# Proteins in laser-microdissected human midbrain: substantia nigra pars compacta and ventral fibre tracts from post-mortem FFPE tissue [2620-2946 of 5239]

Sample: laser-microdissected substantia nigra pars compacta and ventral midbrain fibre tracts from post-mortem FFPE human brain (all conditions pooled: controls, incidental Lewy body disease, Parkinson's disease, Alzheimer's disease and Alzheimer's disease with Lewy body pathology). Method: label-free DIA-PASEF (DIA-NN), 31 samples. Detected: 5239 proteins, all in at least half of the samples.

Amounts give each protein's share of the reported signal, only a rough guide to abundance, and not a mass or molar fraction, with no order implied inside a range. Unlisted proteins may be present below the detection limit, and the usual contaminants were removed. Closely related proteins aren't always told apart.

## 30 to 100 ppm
- ABCB6, ATP-binding cassette sub-family B member 6
- ABCB8, Mitochondrial potassium channel ATP-binding subunit
- ABCB9, ABC-type oligopeptide transporter ABCB9
- ABCF1, ATP-binding cassette sub-family F member 1
- ABHD11, sn-1-specific diacylglycerol lipase ABHD11
- ABHD6, Monoacylglycerol lipase ABHD6
- ABLIM2, Actin-binding LIM protein 2
- ACSL1, Long-chain-fatty-acid--CoA ligase 1
- ACSS3, Acyl-CoA synthetase short-chain family member 3, mitochondrial
- ADAR, Double-stranded RNA-specific adenosine deaminase
- ADCYAP1R1, Pituitary adenylate cyclase-activating polypeptide type I receptor
- ADGRL1, Adhesion G protein-coupled receptor L1
- ADO, 2-aminoethanethiol dioxygenase
- AGFG2, Arf-GAP domain and FG repeat-containing protein 2
- AKR1D1, Aldo-keto reductase family 1 member D1
- ALYREF, THO complex subunit 4
- ANKRD13D, Ankyrin repeat domain-containing protein 13D
- ANKRD29, Ankyrin repeat domain-containing protein 29
- ANO6, Anoctamin-6
- AP3S1, AP-3 complex subunit sigma-1
- ARFIP2, Arfaptin-2
- ARHGAP26, Rho GTPase-activating protein 26
- ARHGAP5, Rho GTPase-activating protein 5
- ARHGEF6, Rho guanine nucleotide exchange factor 6
- ARMC10, Armadillo repeat-containing protein 10
- ARMCX3, Armadillo repeat-containing X-linked protein 3
- ARSA, Arylsulfatase A
- ASAP1, Arf-GAP with SH3 domain, ANK repeat and PH domain-containing protein 1
- ATCAY, Caytaxin
- ATG2B, Autophagy-related protein 2 homolog B
- ATP6AP2, Renin receptor
- AVL9, Late secretory pathway protein AVL9 homolog
- BBS2, BBSome complex member BBS2
- BCL2L1, Bcl-2-like protein 1
- BCR, Breakpoint cluster region protein
- BMERB1, bMERB domain-containing protein 1
- BORCS5, BLOC-1-related complex subunit 5
- BRSK1, Serine/threonine-protein kinase BRSK1
- BZW1, eIF5-mimic protein 2
- C4BPA, C4b-binding protein alpha chain
- CA5B, Carbonic anhydrase 5B, mitochondrial
- CACNA1A, Voltage-dependent P/Q-type calcium channel subunit alpha-1A
- CACNA1B, Voltage-dependent N-type calcium channel subunit alpha-1B
- CAD, Multifunctional protein CAD
- CAMKV, CaM kinase-like vesicle-associated protein
- CAND2, Cullin-associated NEDD8-dissociated protein 2
- CBL, E3 ubiquitin-protein ligase CBL
- CC2D1B, Coiled-coil and C2 domain-containing protein 1B
- CDIPT, CDP-diacylglycerol--inositol 3-phosphatidyltransferase
- CDK14, Cyclin-dependent kinase 14
- CHGB, Secretogranin-1
- CHM, Rab proteins geranylgeranyltransferase component A 1
- CHMP1B, Charged multivesicular body protein 1b
- CKAP4, Cytoskeleton-associated protein 4
- CLINT1, Clathrin interactor 1
- CLSTN1, Calsyntenin-1
- CNDP1, Beta-Ala-His dipeptidase
- COL3A1, Collagen alpha-1(III) chain
- COL6A2, Collagen alpha-2(VI) chain
- COMMD2, COMM domain-containing protein 2
- COMMD5, COMM domain-containing protein 5
- CPSF1, Cleavage and polyadenylation specificity factor subunit 1
- CRBN, Protein cereblon
- CRTC1, CREB-regulated transcription coactivator 1
- CWC25, Pre-mRNA-splicing factor CWC25 homolog
- DAO, D-amino-acid oxidase
- DDX19A, ATP-dependent RNA helicase DDX19A
- DDX5, Probable ATP-dependent RNA helicase DDX5
- DENND1A, DENN domain-containing protein 1A
- DENND4B, DENN domain-containing protein 4B
- DESI1, Desumoylating isopeptidase 1
- DIAPH1, Protein diaphanous homolog 1
- DLG3, Disks large homolog 3
- DMD, Dystrophin
- DMXL1, DmX-like protein 1
- DNAJA4, DnaJ homolog subfamily A member 4
- DNAJC5, DnaJ homolog subfamily C member 5
- DNAJC7, DnaJ homolog subfamily C member 7
- DRG1, Developmentally-regulated GTP-binding protein 1
- DUSP23, Dual specificity protein phosphatase 23
- DUT, Deoxyuridine 5'-triphosphate nucleotidohydrolase, mitochondrial
- ECI2, Enoyl-CoA delta isomerase 2
- ECPAS, Proteasome adapter and scaffold protein ECM29
- ECSIT, Evolutionarily conserved signaling intermediate in Toll pathway, mitochondrial
- EDC4, Enhancer of mRNA-decapping protein 4
- EEA1, Early endosome antigen 1
- EFNB3, Ephrin-B3
- EFTUD2, 116 kDa U5 small nuclear ribonucleoprotein component
- EGFR, Epidermal growth factor receptor
- EIF2B4, Translation initiation factor eIF2B subunit delta
- EIF3K, Eukaryotic translation initiation factor 3 subunit K
- EIF4G3, Eukaryotic translation initiation factor 4 gamma 3
- EMC3, ER membrane protein complex subunit 3
- EPN2, Epsin-2
- EPPK1, Epiplakin
- ERC1, ELKS/Rab6-interacting/CAST family member 1
- ERO1A, ERO1-like protein alpha
- EXOC8, Exocyst complex component 8
- EXOG, Nuclease EXOG, mitochondrial
- FAAH, Fatty-acid amide hydrolase 1
- FAM98A, Protein FAM98A
- FAM98B, Protein FAM98B
- FARS2, Phenylalanine--tRNA ligase, mitochondrial
- FKBP8, Peptidyl-prolyl cis-trans isomerase FKBP8
- FNBP1, Formin-binding protein 1
- FSD1L, FSD1-like protein
- FUCA1, Tissue alpha-L-fucosidase
- G3BP1, Ras GTPase-activating protein-binding protein 1
- G3BP2, Ras GTPase-activating protein-binding protein 2
- GABBR1, Gamma-aminobutyric acid type B receptor subunit 1
- GAK, Cyclin-G-associated kinase
- GAN, Gigaxonin
- GBA2, Non-lysosomal glucosylceramidase
- GCN1, Stalled ribosome sensor GCN1
- GGACT, Gamma-glutamylaminecyclotransferase
- GGT1, Glutathione hydrolase 1 proenzyme
- GJC2, Gap junction gamma-2 protein
- GLG1, Golgi apparatus protein 1
- GOLGA7B, Golgin subfamily A member 7B
- GOLT1B, Vesicle transport protein GOT1B
- GORASP2, Golgi reassembly-stacking protein 2
- GPCPD1, Glycerophosphocholine phosphodiesterase GPCPD1
- GPT, Alanine aminotransferase 1
- GRM7, Metabotropic glutamate receptor 7
- H2AX, Histone H2AX
- HAPLN1, Hyaluronan and proteoglycan link protein 1
- HDGF, Hepatoma-derived growth factor
- HNRNPDL, Heterogeneous nuclear ribonucleoprotein D-like
- HSP90AA2P, Heat shock protein HSP 90-alpha A2
- HSP90AB2P, Putative heat shock protein HSP 90-beta 2
- HSPA1L, Heat shock 70 kDa protein 1-like
- HYCC2, Hyccin 2
- HYI, Putative hydroxypyruvate isomerase
- IDE, Insulin-degrading enzyme
- IGKV2-28/IGKV2D-29/IGKV2D-30/…, Immunoglobulin kappa variable 2-28
- IGLON5, IgLON family member 5
- ISCU, Iron-sulfur cluster assembly enzyme ISCU
- ISYNA1, Inositol-3-phosphate synthase 1
- ITSN1, Intersectin-1
- JAKMIP3, Janus kinase and microtubule-interacting protein 3
- KANK2, KN motif and ankyrin repeat domain-containing protein 2
- KATNB1, Katanin p80 WD40 repeat-containing subunit B1
- KCTD8, BTB/POZ domain-containing protein KCTD8
- KNG1, Kininogen-1
- L2HGDH, L-2-hydroxyglutarate dehydrogenase, mitochondrial
- LETMD1, LETM1 domain-containing protein 1
- LGALS7, Galectin-7
- LINGO1, Leucine-rich repeat and immunoglobulin-like domain-containing nogo receptor-interacting protein 1
- LMNB1, Lamin-B1
- LPCAT4, Lysophospholipid acyltransferase LPCAT4
- LRG1, Leucine-rich alpha-2-glycoprotein
- LRRC59, Leucine-rich repeat-containing protein 59
- LSM1, U6 snRNA-associated Sm-like protein LSm1
- LYRM4, LYR motif-containing protein 4
- LYZ, Lysozyme C
- MAGED2, Melanoma-associated antigen D2
- MAPK9, Mitogen-activated protein kinase 9
- MARK2, Serine/threonine-protein kinase MARK2
- MCU, Calcium uniporter protein, mitochondrial
- MECR, Enoyl-[acyl-carrier-protein] reductase, mitochondrial
- MGST1, Microsomal glutathione S-transferase 1
- MICAL3, [F-actin]-monooxygenase MICAL3
- MMS19, MMS19 nucleotide excision repair protein homolog
- MOCS2, Molybdopterin synthase catalytic subunit
- MRI1, Methylthioribose-1-phosphate isomerase
- MSI2, RNA-binding protein Musashi homolog 2
- MSRA, Mitochondrial peptide methionine sulfoxide reductase
- MTOR, Serine/threonine-protein kinase mTOR
- MYG1, MYG1 exonuclease
- MYH11, Myosin-11
- MYO1E, Unconventional myosin-Ie
- NACA, Nascent polypeptide-associated complex subunit alpha, muscle-specific form
- NARS2, Asparaginyl-tRNA synthetase
- NBAS, NBAS subunit of NRZ tethering complex
- NBEA, Neurobeachin
- NECAB1, N-terminal EF-hand calcium-binding protein 1
- NEMF, Ribosome quality control complex subunit NEMF
- NFU1, NFU1 iron-sulfur cluster scaffold homolog, mitochondrial
- NIBAN2, Protein Niban 2
- NIPSNAP3B, Protein NipSnap homolog 3B
- NISCH, Nischarin
- NMRAL1, NmrA-like family domain-containing protein 1
- NPLOC4, Nuclear protein localization protein 4 homolog
- NRXN1, Neurexin-1
- NUBP2, Cytosolic Fe-S cluster assembly factor NUBP2
- NUDCD3, NudC domain-containing protein 3
- NUDT2, Bis(5'-nucleosyl)-tetraphosphatase [asymmetrical]
- NUP205, Nuclear pore complex protein Nup205
- OPA3, Optic atrophy 3 protein
- OSBPL8, Oxysterol-binding protein-related protein 8
- OTUD7B, OTU domain-containing protein 7B
- PAIP1, Polyadenylate-binding protein-interacting protein 1
- PCDH9, Protocadherin-9
- PCNP, PEST proteolytic signal-containing nuclear protein
- PCYT1A, Choline-phosphate cytidylyltransferase A
- PDZD8, PDZ domain-containing protein 8
- PENK, Proenkephalin-A
- PGGT1B, Geranylgeranyl transferase type-1 subunit beta
- PGK2, Phosphoglycerate kinase 2
- PHKA2, Phosphorylase b kinase regulatory subunit alpha, liver isoform
- PHKG1, Phosphorylase b kinase gamma catalytic chain, skeletal muscle/heart isoform
- PITPNB, Phosphatidylinositol transfer protein beta isoform
- PITPNM1, Membrane-associated phosphatidylinositol transfer protein 1
- PITRM1, Presequence protease, mitochondrial
- PKP4, Plakophilin-4
- PLCB4, 1-phosphatidylinositol 4,5-bisphosphate phosphodiesterase beta-4
- PLCH2, 1-phosphatidylinositol 4,5-bisphosphate phosphodiesterase eta-2
- PLCL2, Inactive phospholipase C-like protein 2
- PLIN4, Perilipin-4
- PLXNB2, Plexin-B2
- PNPT1, Polyribonucleotide nucleotidyltransferase 1, mitochondrial
- POLDIP2, Polymerase delta-interacting protein 2
- PPIL3, Peptidyl-prolyl cis-trans isomerase-like 3
- PPOX, Protoporphyrinogen oxidase
- PPP1R21, Protein phosphatase 1 regulatory subunit 21
- PPP1R9B, Neurabin-2
- PPP4C, Serine/threonine-protein phosphatase 4 catalytic subunit
- PRCP, Lysosomal Pro-X carboxypeptidase
- PREX1, Phosphatidylinositol 3,4,5-trisphosphate-dependent Rac exchanger 1 protein
- PRKAR1B, cAMP-dependent protein kinase type I-beta regulatory subunit
- PRPF19, Pre-mRNA-processing factor 19
- PRRT3, Proline-rich transmembrane protein 3
- PSMB9, Proteasome subunit beta type-9
- PSMD7, 26S proteasome non-ATPase regulatory subunit 7
- PSME2, Proteasome activator complex subunit 2
- PTPMT1, Phosphatidylglycerophosphatase and protein-tyrosine phosphatase 1
- PTPN5, Tyrosine-protein phosphatase non-receptor type 5
- PTPRN2, Receptor-type tyrosine-protein phosphatase N2
- PYCR2, Pyrroline-5-carboxylate reductase 2
- RAB11FIP5, Rab11 family-interacting protein 5
- RAB39A, Ras-related protein Rab-39A
- RAB6C, Ras-related protein Rab-6C
- RAE1, mRNA export factor RAE1
- RANGAP1, Ran GTPase-activating protein 1
- RAP2C, Ras-related protein Rap-2c
- RCAN2, Calcipressin-2
- REEP1, Receptor expression-enhancing protein 1
- REEP2, Receptor expression-enhancing protein 2
- RENBP, N-acylglucosamine 2-epimerase
- REXO2, Oligoribonuclease, mitochondrial
- RGS6, Regulator of G-protein signaling 6
- RHOT2, Mitochondrial Rho GTPase 2
- RIMKLA, N-acetylaspartylglutamate synthase A
- RIMS3, Regulating synaptic membrane exocytosis protein 3
- RNF141, RING finger protein 141
- RPL10A, Large ribosomal subunit protein uL1
- RPL22, Large ribosomal subunit protein eL22
- RPL3, Large ribosomal subunit protein uL3
- RUFY2, RUN and FYVE domain-containing protein 2
- S100A16, Protein S100-A16
- SAMHD1, Deoxynucleoside triphosphate triphosphohydrolase SAMHD1
- SCIN, Scinderin
- SCRIB, Protein scribble homolog
- SCRN2, Secernin-2
- SCYL1, N-terminal kinase-like protein
- SEC11C, Signal peptidase complex catalytic subunit SEC11C
- SERINC1, Serine incorporator 1
- SERPINI1, Neuroserpin
- SH2D3C, SH2 domain-containing protein 3C
- SLC25A14, Brain mitochondrial carrier protein 1
- SLC25A27, Mitochondrial uncoupling protein 4
- SLC38A3, Sodium-coupled neutral amino acid transporter 3
- SLC9A1, Sodium/hydrogen exchanger 1
- SMC1A, Structural maintenance of chromosomes protein 1A
- SMIM20, Small integral membrane protein 20
- SMPD3, Sphingomyelin phosphodiesterase 3
- SMS, Spermine synthase
- SNRNP200, U5 small nuclear ribonucleoprotein 200 kDa helicase
- SNRNP70, U1 small nuclear ribonucleoprotein 70 kDa
- SNX17, Sorting nexin-17
- SORL1, Sortilin-related receptor
- SOS1, Son of sevenless homolog 1
- SPAG9, C-Jun-amino-terminal kinase-interacting protein 4
- SPIRE1, Protein spire homolog 1
- SPTLC1, Serine palmitoyltransferase 1
- SRGAP1, SLIT-ROBO Rho GTPase-activating protein 1
- SRP14, Signal recognition particle 14 kDa protein
- SRP9, Signal recognition particle 9 kDa protein
- SRSF9, Serine/arginine-rich splicing factor 9
- SSRP1, FACT complex subunit SSRP1
- STAG1, Cohesin subunit SA-1
- STAMBP, STAM-binding protein
- STAT3, Signal transducer and activator of transcription 3
- STMN3, Stathmin-3
- STT3A, Dolichyl-diphosphooligosaccharide--protein glycosyltransferase subunit STT3A
- STX4, Syntaxin-4
- SVOP, Synaptic vesicle 2-related protein
- TACC1, Transforming acidic coiled-coil-containing protein 1
- TBC1D4, TBC1 domain family member 4
- TECPR2, Tectonin beta-propeller repeat-containing protein 2
- TESC, Calcineurin B homologous protein 3
- TEX2, Testis-expressed protein 2
- TIMM10B, Mitochondrial import inner membrane translocase subunit Tim10 B
- TMEM126A, Transmembrane protein 126A
- TMEM132A, Transmembrane protein 132A
- TMEM70, Transmembrane protein 70, mitochondrial
- TNPO2, Transportin-2
- TOMM22, Mitochondrial import receptor subunit TOM22 homolog
- TOMM40, Mitochondrial import receptor subunit TOM40 homolog
- TPM2, Tropomyosin beta chain
- TPR, Nucleoprotein TPR
- TRAM1, Translocating chain-associated membrane protein 1
- TRAPPC14, Trafficking protein particle complex subunit 14
- TRAPPC4, Trafficking protein particle complex subunit 4
- TRAPPC8, Trafficking protein particle complex subunit 8
- TRIM25, E3 ubiquitin/ISG15 ligase TRIM25
- TRIO, Triple functional domain protein
- TRNT1, CCA tRNA nucleotidyltransferase 1, mitochondrial
- TSC2, Tuberin
- TTC9, Tetratricopeptide repeat protein 9A
- TTC9C, Tetratricopeptide repeat protein 9C
- TUBA3E, Tubulin alpha-3E chain
- TUSC2, Tumor suppressor candidate 2
- UBL3, Ubiquitin-like protein 3
- UQCC1, Ubiquinol-cytochrome c reductase complex assembly factor 1
- USP15, Ubiquitin carboxyl-terminal hydrolase 15
- USP47, Ubiquitin carboxyl-terminal hydrolase 47
- VPS33A, Vacuolar protein sorting-associated protein 33A
- VPS35L, VPS35 endosomal protein-sorting factor-like
- VPS36, Vacuolar protein-sorting-associated protein 36
- VTI1B, Vesicle transport through interaction with t-SNAREs homolog 1B
- WDFY3, WD repeat and FYVE domain-containing protein 3
- WIPI2, WD repeat domain phosphoinositide-interacting protein 2
- YME1L1, ATP-dependent zinc metalloprotease YME1L1
- YOD1, Ubiquitin thioesterase OTU1
- ZDHHC14, Palmitoyltransferase ZDHHC14
- ZYX, Zyxin